== CSDE1, Cold shock domain containing E1 in Equus caballus ==

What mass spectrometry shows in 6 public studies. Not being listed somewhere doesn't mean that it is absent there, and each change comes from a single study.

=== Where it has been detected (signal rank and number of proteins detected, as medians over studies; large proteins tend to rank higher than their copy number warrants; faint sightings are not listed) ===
  myofibroblasts	no. 470 of 3200 (1 study)
  left ventricle	no. 690 of 3600 (2 studies, 360 to 1000)
  right atrium	no. 740 of 3900 (2 studies, 360 to 1100)
  left atrium	no. 770 of 3100 (3 studies, 380 to 1200)
  right ventricle	no. 1100 of 4600 (1 study)
  superficial digital flexor tendon	no. 1600 of 4600 (1 study)
  common digital extensor tendon	no. 1500 of 3800 (1 study)
  deep digital flexor tendon	no. 1600 of 3900 (1 study)
  articular cartilage	no. 1700 of 3000 (1 study)